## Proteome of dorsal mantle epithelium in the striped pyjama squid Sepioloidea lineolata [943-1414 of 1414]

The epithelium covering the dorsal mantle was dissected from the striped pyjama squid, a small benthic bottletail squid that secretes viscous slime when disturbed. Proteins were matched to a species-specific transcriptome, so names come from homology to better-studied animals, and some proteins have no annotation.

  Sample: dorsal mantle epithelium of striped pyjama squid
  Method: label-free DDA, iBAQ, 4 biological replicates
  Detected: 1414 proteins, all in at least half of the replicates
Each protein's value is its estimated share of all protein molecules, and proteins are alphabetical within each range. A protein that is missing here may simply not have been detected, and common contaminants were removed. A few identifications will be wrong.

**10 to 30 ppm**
Id,Protein name
m.10054,Eukaryotic translation initiation factor 4E
m.10647,Methionine adenosyltransferase 2 subunit beta
m.10915,Alpha-N-acetylglucosaminidase
m.11007,Phosphatidylinositol transfer protein beta isoform
m.11506,
m.11737,Dolichol-phosphate mannosyltransferase subunit 1
m.11781,26S protease regulatory subunit 6B
m.12018,
m.12278,Anoctamin-6
m.1260,Phospholysine phosphohistidine inorganic pyrophosphate phosphatase
m.12965,
m.14361,Dynactin subunit 2
m.14456,Peflin
m.14521,Phosphoglycerate kinase
m.14710,Calmodulin
m.15384,"Elongation factor Tu, mitochondrial"
m.15636,40S ribosomal protein S5
m.15767,Phosphoethanolamine N-methyltransferase 1
m.16076,Acid ceramidase
m.17088,Coactosin-like protein
m.17162,Probable maleylacetoacetate isomerase 2
m.1730,Laminin subunit beta-1
m.17428,
m.17748,60S ribosomal protein L7
m.17956,60S ribosomal protein L8
m.18293,60S ribosomal protein L27
m.18323,Nucleobindin-2
m.18381,
m.18387,60S ribosomal protein L11
m.18539,Succinyl-CoA ligase
m.18664,
m.18670,Neurexin-4
m.18785,Ras-related protein Rab-3
m.18890,Golgi phosphoprotein 3 homolog sauron {ECO:0000305}
m.18929,
m.18939,Serine/threonine-protein kinase PAK 2
m.19000,Glia maturation factor beta
m.19096,Nucleoside diphosphate kinase
m.19692,Universal stress protein YxiE
m.19794,"Cytochrome c oxidase subunit 5A, mitochondrial"
m.20085,"Cytochrome b-c1 complex subunit 2, mitochondrial"
m.20136,Metabotropic glutamate receptor 7
m.20147,Counting factor associated protein D
m.20226,Integrin alpha-6
m.20827,Tissue alpha-L-fucosidase
m.20927,Fibrinogen-like protein 1
m.20936,40S ribosomal protein S27
m.20981,Importin subunit beta-1
m.21051,RNA-binding protein Nova-1
m.21128,Probable signal peptidase complex subunit 2
m.21499,Methylmalonic aciduria and homocystinuria type C protein homolog
m.21861,60S ribosomal protein L32
m.21898,Alpha-parvin
m.22032,Vesicle-trafficking protein SEC22b
m.22081,4-hydroxybutyrate coenzyme A transferase
m.22136,"Very long-chain specific acyl-CoA dehydrogenase, mitochondrial"
m.22449,Uroporphyrinogen-III synthase
m.22745,"D-arabinono-1,4-lactone oxidase"
m.23045,Activated RNA polymerase II transcriptional coactivator p15
m.23328,Spliceosome RNA helicase Ddx39b
m.23439,Pyridoxal-dependent decarboxylase domain-containing protein 1
m.23528,Proteasome subunit alpha type-5
m.24139,ER membrane protein complex subunit 1
m.24379,"Succinyl-CoA:3-ketoacid coenzyme A transferase 1, mitochondrial"
m.24505,NADH dehydrogenase
m.24551,Peptidyl-prolyl cis-trans isomerase FKBP4
m.24914,26S proteasome non-ATPase regulatory subunit 6
m.25230,"Stress-70 protein, mitochondrial"
m.25599,Glyoxalase domain-containing protein 4
m.26048,Tyrosine-protein kinase Src42A
m.26084,"3-hydroxyisobutyryl-CoA hydrolase, mitochondrial"
m.26168,60S ribosomal protein L6
m.26341,Cytospin-A
m.26489,Isocitrate dehydrogenase
m.26551,UTP--glucose-1-phosphate uridylyltransferase
m.26619,"6-phosphofructo-2-kinase/fructose-2,6-bisphosphatase 3"
m.26732,Collagen alpha-1(XII) chain
m.27092,"Adenylate kinase 2, mitochondrial {ECO:0000255"
m.27178,Pyruvate kinase PKM
m.28232,Putative ATP-dependent RNA helicase Pl10
m.28776,Heterochromatin protein 1-binding protein 3
m.28965,Coatomer subunit gamma-2
m.29360,Ras-related protein Rab-27A
m.29433,Neural cell adhesion molecule 1
m.29987,Protein DEK
m.30306,Nascent polypeptide-associated complex subunit alpha
m.30373,Heterogeneous nuclear ribonucleoprotein K
m.30401,
m.30417,Lipopolysaccharide-binding protein
m.30495,Nuclear transport factor 2
m.30569,Filamin-A
m.30575,Filamin-A
m.30615,26S proteasome non-ATPase regulatory subunit 14
m.30709,Coatomer subunit beta
m.30747,Kynurenine--oxoglutarate transaminase 3
m.30837,Cytoplasmic dynein 1 intermediate chain 2
m.31367,Norsolorinic acid reductase A
m.31435,Uncharacterized protein C05D11.1
m.31538,Nucleosome assembly protein 1-like 4
m.31763,Ras GTPase-activating-like protein IQGAP1
m.31866,Calcium-binding mitochondrial carrier protein SCaMC-2-A
m.32246,Aldehyde dehydrogenase family 16 member A1
m.33025,Acylamino-acid-releasing enzyme
m.33396,Perilipin-2
m.33401,40S ribosomal protein S13
m.33671,"Phosphate carrier protein, mitochondrial"
m.33970,UTP--glucose-1-phosphate uridylyltransferase
m.34071,Glutathione S-transferase kappa 1
m.34283,Titin
m.34348,
m.34367,Septin-2
m.34492,Multifunctional protein ADE2
m.34709,Aldo-keto reductase family 1 member B10
m.34830,DnaJ homolog subfamily B member 4
m.34879,Membrane-associated protein Hem
m.34920,V-type proton ATPase subunit d
m.35295,Protein-glutamine gamma-glutamyltransferase K
m.35315,26S proteasome non-ATPase regulatory subunit 1
m.35324,"Alanine--tRNA ligase, cytoplasmic {ECO:0000255"
m.35569,Major egg antigen
m.35700,Alpha-N-acetylglucosaminidase
m.35744,Metabotropic glutamate receptor 3
m.35766,Annexin A7
m.36119,Probable isocitrate dehydrogenase
m.36162,Vacuolar protein sorting-associated protein 35
m.36406,Probable metabotropic glutamate receptor mgl-1
m.36495,cAMP-dependent protein kinase catalytic subunit
m.36651,Syntaxin-binding protein 1
m.36811,Eukaryotic translation initiation factor 3 subunit L {ECO:0000255
m.37002,"Glutamate dehydrogenase, mitochondrial"
m.37041,Neuronal calcium sensor 1
m.37243,Caspase-3
m.37300,Coatomer subunit beta'
m.37593,Peptidyl-prolyl cis-trans isomerase
m.37991,Synaptobrevin homolog YKT6
m.38240,Synaptopodin 2-like protein
m.38475,Caprin-2
m.38504,Dystroglycan
m.38544,Hydroxysteroid dehydrogenase-like protein 2
m.38966,Four and a half LIM domains protein 2
m.3950,Alpha-soluble NSF attachment protein
m.39527,Protocadherin Fat 4
m.39877,Cartilage oligomeric matrix protein
m.40348,Cytochrome c
m.40350,"Uncharacterized oxidoreductase At1g06690, chloroplastic"
m.40918,Eukaryotic translation initiation factor 3 subunit I {ECO:0000255
m.41126,Flavin-containing monooxygenase FMO GS-OX-like 3
m.41247,26S proteasome non-ATPase regulatory subunit 11B
m.41329,Titin
m.41387,GTP-binding protein Rheb homolog
m.41510,Neurexin-1
m.41671,Prosaposin
m.41853,MAM and LDL-receptor class A domain-containing protein 1
m.41983,Ras-related protein Rab6 {ECO:0000312
m.42014,Serine/threonine-protein phosphatase 2A 56 kDa regulatory subunit alpha isoform
m.42663,MAGUK p55 subfamily member 6
m.42709,Septin-11
m.42775,ATP-dependent RNA helicase A
m.42811,"Trifunctional enzyme subunit alpha, mitochondrial"
m.42903,"Persulfide dioxygenase ETHE1, mitochondrial"
m.42929,Protein wos2
m.42987,TAR DNA-binding protein 43
m.42994,Serine/arginine-rich splicing factor 4
m.43041,Dystrophin
m.43209,Double-stranded RNA-specific editase 1
m.43341,
m.43663,Titin
m.43929,Aspartyl/asparaginyl beta-hydroxylase
m.43970,Nucleolin
m.4449,Ribose-5-phosphate isomerase
m.4456,Protocadherin-like wing polarity protein stan
m.44591,
m.44684,Ubiquitin carboxyl-terminal hydrolase 14
m.44855,Toll-like receptor 3
m.44994,Death-associated protein kinase 1
m.45781,Serine/arginine-rich splicing factor 2
m.45804,Programmed cell death protein 5
m.45848,T-complex protein 1 subunit theta
m.46330,Heterogeneous nuclear ribonucleoprotein L
m.46564,"2-oxoisovalerate dehydrogenase subunit alpha, mitochondrial"
m.46608,"Isoleucine--tRNA ligase, cytoplasmic"
m.46635,
m.46679,"Acyl-CoA synthetase short-chain family member 3, mitochondrial"
m.46704,Guanine nucleotide-binding protein G(s) subunit alpha
m.46723,Paramyosin
m.48463,L-xylulose reductase
m.48548,"RNA binding motif protein, X-linked-like-1"
m.48764,Receptor-type tyrosine-protein phosphatase delta
m.48872,26S proteasome non-ATPase regulatory subunit 12
m.49031,rRNA 2'-O-methyltransferase fibrillarin
m.49083,
m.49418,
m.49522,Endoplasmic reticulum resident protein 44
m.49825,Inosine-5'-monophosphate dehydrogenase 1b {ECO:0000255
m.49904,Titin
m.5018,NADH dehydrogenase
m.50991,MICOS complex subunit Mic60
m.51310,"Acetyl-CoA acetyltransferase A, mitochondrial"
m.51528,
m.51712,Ubiquitin-conjugating enzyme E2 N
m.5213,Glypican-6
m.52171,Thioredoxin domain-containing protein 17
m.52940,Cytoplasmic dynein 1 heavy chain 1
m.5345,Aldehyde dehydrogenase family 3 member B1
m.54050,Xylose isomerase {ECO:0000255
m.54847,"Thioredoxin-dependent peroxide reductase, mitochondrial"
m.55668,"Complement component 1 Q subcomponent-binding protein, mitochondrial"
m.56673,Electroneutral sodium bicarbonate exchanger 1
m.56873,
m.57495,Phosphoglucomutase-2
m.59606,Major heat shock 70 kDa protein Bbb
m.59620,"Sushi, von Willebrand factor type A, EGF and pentraxin domain-containing protein 1"
m.59678,"Trans-2-enoyl-CoA reductase, mitochondrial"
m.60855,Alpha-N-acetylglucosaminidase
m.61091,ADP-ribosylation factor-like protein 1
m.61120,"Cytochrome c oxidase subunit 4 isoform 2, mitochondrial"
m.61221,NADH dehydrogenase
m.7115,Cytoplasmic dynein 1 heavy chain 1
m.7473,"Putative ATP synthase subunit f, mitochondrial"
m.7684,26S proteasome non-ATPase regulatory subunit 8
m.7697,Moesin
m.8561,Lysophosphatidic acid phosphatase type 6
m.9229,60S ribosomal protein L35a
m.9548,Neuroglian
m.9904,"Acyl carrier protein, mitochondrial"
TRINITY_DN24170_c0_g1_i1_frame_4_orf_1,

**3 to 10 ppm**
Id,Protein
m.10138,Eukaryotic translation initiation factor 3 subunit E-B {ECO:0000255
m.10512,Protein FAM83B {ECO:0000305}
m.10585,Gamma-glutamyltranspeptidase 1
m.10792,NADH dehydrogenase
m.10861,26S proteasome non-ATPase regulatory subunit 5
m.10870,Core histone macro-H2A.1
m.11463,Sorting nexin-6
m.11667,Opioid growth factor receptor-like protein 1
m.12482,UPF0568 protein C14orf166 homolog
m.12574,"NAD-dependent protein deacylase sirtuin-5, mitochondrial {ECO:0000255"
m.12727,Protein LZIC
m.12758,Glycogen debranching enzyme
m.12761,Glycogen debranching enzyme
m.13068,Collagen alpha-1(XII) chain
m.13078,Dynactin subunit 3
m.1318,Deoxyribose-phosphate aldolase
m.1337,Peptidyl-prolyl cis-trans isomerase B
m.13944,T-complex protein 1 subunit eta
m.14037,
m.14118,E3 ubiquitin-protein ligase LRSAM1 {ECO:0000250
m.14893,26S protease regulatory subunit 4
m.16204,Translocon-associated protein subunit beta
m.16358,Sequestosome-1
m.16973,"Carnitine O-palmitoyltransferase 2, mitochondrial"
m.17277,NADPH--cytochrome P450 reductase {ECO:0000255
m.17588,60S ribosomal protein L7a
m.17616,"Threonine--tRNA ligase, cytoplasmic"
m.18058,Serine/threonine-protein phosphatase PP2A
m.18066,Importin-7
m.18163,Sulfotransferase 6B1
m.18218,Opioid growth factor receptor-like protein 1
m.1858,Protein ABHD16A {ECO:0000305}
m.18919,Phospholipase B-like 1
m.19439,Histone H2B.3
m.19973,Integrin beta-PS
m.20144,Transmembrane emp24 domain-containing protein 2
m.20952,Selenium-binding protein 1
m.21275,Zinc finger RNA-binding protein
m.21470,Mitochondrial carnitine/acylcarnitine carrier protein
m.21559,Calpain-B
m.21570,Eukaryotic translation initiation factor 3 subunit F {ECO:0000255
m.21843,DNA-(apurinic or apyrimidinic site) lyase
m.2227,Tissue factor pathway inhibitor
m.22603,Adenylyl cyclase-associated protein 1
m.22813,Transmembrane emp24 domain-containing protein eca {ECO:0000250
m.22840,Prominin-1
m.22988,"Glycerol-3-phosphate dehydrogenase, mitochondrial"
m.23930,Ubiquitin-fold modifier-conjugating enzyme 1
m.24099,"Methionine--tRNA ligase, cytoplasmic"
m.24929,Staphylococcal nuclease domain-containing protein 1
m.2528,Tankyrase-like protein {ECO:0000303
m.25285,"Acyl-coenzyme A synthetase ACSM4, mitochondrial"
m.25424,Mitochondrial amidoxime reducing component 2
m.25890,Insulin-like growth factor-binding protein complex acid labile subunit
m.26028,AP-2 complex subunit alpha-2
m.26818,Far upstream element-binding protein 3
m.26860,Sulfotransferase 1A2
m.27322,Inter-alpha-trypsin inhibitor heavy chain H3
m.28073,Fatty acid-binding protein
m.28596,Phosphoserine aminotransferase
m.28697,Mitochondrial import receptor subunit TOM70
m.28788,N-acetylglucosamine-6-sulfatase
m.28869,Calcium-dependent protein kinase C
m.28927,Coatomer subunit alpha
m.29160,
m.29634,Acyl-coenzyme A thioesterase 8
m.30076,Eukaryotic translation initiation factor 3 subunit A {ECO:0000255
m.30159,"2-oxoglutarate dehydrogenase, mitochondrial"
m.30337,Serine/threonine-protein kinase 25
m.30433,Phosphoacetylglucosamine mutase {ECO:0000305}
m.30560,Vigilin
m.30956,
m.31021,Ras GTPase-activating-like protein IQGAP1
m.31056,Dystroglycan
m.31126,"Propionyl-CoA carboxylase beta chain, mitochondrial"
m.31424,Cadherin-87A
m.31823,"Kynurenine/alpha-aminoadipate aminotransferase, mitochondrial"
m.31842,Long-chain-fatty-acid--CoA ligase ACSBG2
m.32552,"Probable proline--tRNA ligase, mitochondrial"
m.32728,Phenylalanine--tRNA ligase beta subunit
m.33004,"Apoptosis-inducing factor 1, mitochondrial"
m.33179,Probable ATP-dependent RNA helicase DDX58
m.33264,Lysosomal alpha-mannosidase
m.33340,Eukaryotic translation initiation factor 3 subunit M {ECO:0000255
m.33497,Cytochrome P450 2U1
m.33527,Opioid growth factor receptor-like protein 1
m.33547,Uncharacterized WD repeat-containing protein all2124
m.33572,Wiskott-Aldrich syndrome protein family member 3
m.33649,Eukaryotic peptide chain release factor GTP-binding subunit ERF3A
m.34145,Basigin
m.34155,Protein scribble homolog
m.34570,Cathepsin Z
m.34656,Glucose-repressible alcohol dehydrogenase transcriptional effector
m.34717,Organic cation transporter protein
m.34899,Valine--tRNA ligase
m.3490,
m.35,Putative peptidyl-prolyl cis-trans isomerase dodo
m.35239,"ES1 protein homolog, mitochondrial"
m.35300,"NAD(P) transhydrogenase, mitochondrial"
m.35737,Phosphotriesterase-related protein
m.35964,Fragile X mental retardation syndrome-related protein 1 homolog B
m.36327,O-methyltransferase MdmC
m.36509,Dynamin-1-like protein
m.36521,26S proteasome non-ATPase regulatory subunit 2
m.36678,Octopine dehydrogenase {ECO:0000312
m.36823,Protein disulfide-isomerase A5
m.36890,Arachidonate 5-lipoxygenase
m.36902,
m.37049,Stereocilin
m.37584,Peptidyl-prolyl cis-trans isomerase
m.37704,tRNA 2'-phosphotransferase 1
m.38143,Insulin-degrading enzyme
m.38450,"Aspartate--tRNA ligase, cytoplasmic"
m.39244,Plancitoxin-1
m.39487,Tripartite motif-containing protein 2
m.39884,Tyrosinase
m.40302,Probable G-protein coupled receptor 158
m.40605,
m.40668,Aminoacylase-1B
m.41060,Receptor-type tyrosine-protein phosphatase N2
m.41224,5'-3' exoribonuclease 2
m.41390,"Cytochrome b-c1 complex subunit Rieske, mitochondrial"
m.42341,Collagen alpha-1(XIV) chain
m.42432,LanC-like protein 3
m.42549,Tropomyosin
m.42657,Integral membrane protein 2A
m.42664,Tankyrase-like protein {ECO:0000303
m.42667,Tankyrase-like protein {ECO:0000303
m.42794,Casein kinase II subunit alpha
m.42844,Eukaryotic translation initiation factor 4 gamma 1
m.43016,Ribosome maturation protein SBDS
m.43142,
m.43388,Putative hexokinase HKDC1
m.43425,N-acetylated-alpha-linked acidic dipeptidase 2
m.43800,Beta-mannosidase
m.43936,"C-1-tetrahydrofolate synthase, cytoplasmic"
m.44081,Poly(A)-specific ribonuclease PARN
m.44195,"Dihydrolipoyl dehydrogenase, mitochondrial"
m.44625,PDZ and LIM domain protein Zasp
m.44910,
m.45086,Atlastin-2
m.45092,Coatomer subunit delta
m.45734,Golgi reassembly-stacking protein 2
m.45882,
m.45987,FAS-associated factor 1
m.46102,von Willebrand factor D and EGF domain-containing protein
m.46163,Nuclear protein localization protein 4 homolog
m.46634,
m.46641,Calcyphosin-like protein
m.4666,Titin
m.46885,Titin
m.46917,Beta-hexosaminidase
m.47016,Coatomer subunit epsilon
m.47235,Talin-1
m.47526,Lysosomal alpha-mannosidase
m.47890,Spectrin beta chain
m.47929,Spectrin alpha chain
m.48541,"RNA binding motif protein, X-linked-like-1"
m.48684,Cadherin EGF LAG seven-pass G-type receptor 1
m.49233,"Spectrin beta chain, non-erythrocytic 2"
m.49421,
m.49881,Titin
m.49884,
m.49899,Titin
m.49901,
m.50056,Malignant T-cell-amplified sequence 1
m.50746,
m.52010,Choline/ethanolamine kinase
m.52169,
m.54069,Copine-8 {ECO:0000305}
m.5470,Fumarylacetoacetate hydrolase domain-containing protein 2
m.55597,Lysosomal alpha-glucosidase
m.56763,Glycogen debranching enzyme
m.57570,E3 ubiquitin-protein ligase HERC2
m.57849,"Glucose 1,6-bisphosphate synthase"
m.58254,NADH dehydrogenase
m.59159,Putative ATP-dependent RNA helicase me31b
m.59491,Proteasome subunit alpha type-4
m.59931,
m.60218,Transmembrane protein 14C
m.7077,Twinfilin-1
m.7291,3-hydroxyacyl-CoA dehydrogenase type-2
m.7850,Diacylglycerol kinase beta
m.8469,Major vault protein {ECO:0000312
m.8725,Hypoxia up-regulated protein 1
m.9041,"6-phosphogluconate dehydrogenase, decarboxylating"
TRINITY_DN52704_c0_g1_i1_frame_3_orf_2,"Selenide, water dikinase"

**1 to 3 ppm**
Id,Protein name
m.13248,Ubiquitin-conjugating enzyme E2 variant 2
m.14369,"Lipoamide acyltransferase component of branched-chain alpha-keto acid dehydrogenase complex, mitochondrial"
m.15252,Kinesin-like protein KIF11 {ECO:0000250
m.19449,Eukaryotic translation initiation factor 2 subunit 3
m.20469,"Enoyl-CoA delta isomerase 2, mitochondrial"
m.21344,Sorting and assembly machinery component 50 homolog
m.21565,Eukaryotic translation initiation factor 3 subunit K {ECO:0000255
m.27284,Cdc42-interacting protein 4 homolog
m.27981,Protein MON2 homolog
m.28454,4-coumarate--CoA ligase 1
m.29248,Structural polyprotein
m.29921,Cytosolic 10-formyltetrahydrofolate dehydrogenase
m.31125,Filamin-B
m.32151,Sorbin and SH3 domain-containing protein 1
m.33859,Wolframin
m.34342,Titin
m.35922,Serine/threonine-protein phosphatase 2A 55 kDa regulatory subunit B alpha isoform
m.38002,E3 ubiquitin-protein ligase NEDD4-like
m.38997,
m.39020,"Actin, cytoplasmic"
m.39327,Importin-5
m.39434,Formin-like protein CG32138
m.40629,Tripartite motif-containing protein 45
m.40687,Zinc finger protein 609
m.42455,"N,N'-diacetylchitobiase"
m.43017,Putative helicase MOV-10
m.44060,Acidic mammalian chitinase
m.44077,60 kDa neurofilament protein
m.44651,Inter-alpha-trypsin inhibitor heavy chain H3
m.45787,
m.48247,DNA-dependent protein kinase catalytic subunit
m.48570,Protocadherin-19
m.48844,Ankyrin repeat domain-containing protein 29
m.49906,
m.50740,Uncharacterized protein TM_0508
m.52613,60S ribosomal protein L22
m.55612,
m.7996,Beta-arrestin-1
m.9695,Acetolactate synthase-like protein

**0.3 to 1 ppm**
Id,Description
m.17595,"Phosphoenolpyruvate carboxykinase, cytosolic"
m.26946,MICAL-like protein 2
m.28723,Probable beta-D-xylosidase 6
m.31835,Sacsin
m.32277,Plasminogen activator inhibitor 1 RNA-binding protein
m.33486,Tyrosine-protein kinase PR2
m.33846,Long-chain-fatty-acid--CoA ligase 4
m.34579,Transmembrane GTPase Marf
m.35987,Cytoplasmic FMR1-interacting protein
m.37429,"NADH-ubiquinone oxidoreductase 75 kDa subunit, mitochondrial"
m.40241,
m.43337,E3 ubiquitin-protein ligase HUWE1
m.46299,Cysteine-rich venom protein LIO1
m.46895,Titin
m.47664,Spectrin beta chain
m.48346,Lariat debranching enzyme
m.49620,Ankyrin-2
m.50989,Integrin alpha-8
m.61057,Putative tyrosinase-like protein tyr-3
m.7294,Glycogen